Methanococcus maripaludis MMP0052 (CBS domain-containing protein)

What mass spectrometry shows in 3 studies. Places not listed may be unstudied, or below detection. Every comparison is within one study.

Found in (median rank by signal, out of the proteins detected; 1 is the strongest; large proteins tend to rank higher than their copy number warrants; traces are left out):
- cultured cells; #220 of 730 (3 studies, 200 to 360)
- cultured cells (Methanococcus maripaludis with Desulfovibrio vulgaris); #1300 of 3000 (1 study)

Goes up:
- HR2 coculture sample 300 vs ancestral coculture [syntrophic coculture of Methanococcus maripaludis and Desulfovibrio vulgaris]: 1.7× (n=5)